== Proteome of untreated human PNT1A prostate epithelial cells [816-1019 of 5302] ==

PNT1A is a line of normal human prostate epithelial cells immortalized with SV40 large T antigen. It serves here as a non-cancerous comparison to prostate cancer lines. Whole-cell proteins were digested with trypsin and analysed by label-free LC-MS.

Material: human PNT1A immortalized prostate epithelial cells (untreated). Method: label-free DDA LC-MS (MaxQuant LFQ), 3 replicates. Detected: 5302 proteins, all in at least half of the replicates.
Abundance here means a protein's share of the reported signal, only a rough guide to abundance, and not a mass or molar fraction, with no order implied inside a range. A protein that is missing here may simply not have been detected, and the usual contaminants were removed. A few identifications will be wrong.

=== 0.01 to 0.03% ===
AAAS; ABCE1; ABCF1; ACACA; ACAD9; ACOT7; ACSL3; ACTL6A; ACTR3; ADSL; AHCYL1; AIMP1.
AK2; ANLN; ANXA7; AP1G1; AP1M1; AP2M1; AP3B1; ARF4; ARPC4; ASPH; ASS1; ATL3.
ATP1B1; ATP2B1; ATP5PB; ATP6V1B2; BAZ1B; BRD4; BSG; BUB3; CAPG; CAPN2; CARHSP1; CCDC47.
CD2AP; CDC37; CDC5L; CKAP5; CLINT1; CMPK1; CNOT6L/CNOT6; COX5A; CPNE1; CROCC; CSDE1; CSRP1.
CYB5B; CYFIP1; DBNL; DCTN2; DDT/DDTL; DDX19B; DDX42; DIS3; DKC1; DLAT; DLST; DNAJA1.
DNM2; DPP3; DSTN; ECH1; EDC4; EGFR; EHD2; EIF3D; EIF3F; EIF3I; EIF4A2; EIF4H.
EIF5B; ELOB; EMD; EML4; ENAH; ENO2; ENSA; ERO1A; EWSR1; FAM50A; FERMT2; FKBP1A.
FLII; FTH1; G3BP2; GNPDA1; GNS; GSPT1; GSTK1; HACD3; HCFC1; HEXB; HLA-H; HMGN2.
HSD17B12; IDH3A; IMPDH2; ITGA3; KPNA2; KRT19; LAMP1; LANCL2; LARP1; LETM1; LUC7L2; MAN2B1.
MOV10; MRTO4; MSH6; MTA2; MTDH; MYBBP1A; MYH14; NARS1; NCAPD2; NCEH1; NDUFA9; NDUFAB1.
NIPSNAP1; NPLOC4; NSFL1C; NUP153; NUP155; OGDH; OGFR; OPA1; PAFAH1B1; PAFAH1B3; PDAP1; PDHA1.
PDHB; PDLIM7; PDS5B; PDXK; PFKL; PGAM5; PGLS; PGRMC1; PITPNB; PML; PNN; PNP.
PNPT1; POGLUT3; POLR2B; PPP1R12A; PPP1R7; PRKACA; PRPS1; PRRC2C; PSMB5; PSMB8; PSMD12; PSMD7.
PSPH; PTBP3; PTGR1; PTPA; PTPN1; PYGL; RABGAP1; RBM12; RFC5; RO60; RPL32; RPRD1B.
RTRAF; SAE1; SAFB; SAR1A; SART3; SCCPDH; SCRIB; SERPINB1; SKP1; SLC7A5; SMARCAD1; SMARCC2.
SNRPA; SNRPE; SNX3; SNX6; SPAG9; SRI; SRSF9; SUCLA2; SULT1A1/SULT1A2; SYMPK; TFAM; TFG.
THUMPD1; TMEM63A; TMOD3; TNKS1BP1; TOMM40; TPP2; TRIR; U2SURP; UBAP2L; UBTF; UMPS; USP9X.